# PF3D7_1238500 Uncharacterized protein in Plasmodium falciparum [Q8I538]

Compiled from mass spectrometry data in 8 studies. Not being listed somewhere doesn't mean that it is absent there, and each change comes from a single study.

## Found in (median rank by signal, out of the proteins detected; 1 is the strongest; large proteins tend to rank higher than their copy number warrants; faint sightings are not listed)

  gametocytes  no. 810 of 4300 (1 study)
  cultured cells  no. 1000 of 3800 (2 studies)
  stage V gametocytes  no. 850 of 2300 (1 study)
  cultured cells (Plasmodium falciparum with Homo sapiens)  no. 1500 of 2600 (1 study)
  asexual blood stage (Plasmodium falciparum with Homo sapiens)  no. 2600 of 5900 (1 study)

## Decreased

  Plasmodium falciparum IGP2 gametocytes in cultured human red blood cells; DPL deletion vs wild type, day 9: 1.9-fold (n=4)
  Plasmodium falciparum IGP2 gametocytes in cultured human red blood cells; DPL deletion vs wild type, day 12: 2.4-fold (n=4)

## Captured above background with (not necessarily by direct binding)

  GFP-trap pull-downs from nuclear extract of mixed-stage asexual Plasmodium falciparum 3D7 parasites; BDP1-GFP pull-down vs control beads: 4.7-fold (n=4)
  streptavidin pull-downs from Plasmodium falciparum 3D7 blood-stage parasites expressing 2xFKBP-PfVAP and FRB-miniTurbo; rapalog-induced miniTurbo recruitment to PfVAP vs no rapalog: 2-fold (n=3)
  streptavidin pull-downs from schizont-stage Plasmodium falciparum NF54 parasites cultured in human erythrocytes; PfSAMS-GFP-BirA pull-down vs wild-type NF54 control pull-down: quantified only in PfSAMS BioID (n=3)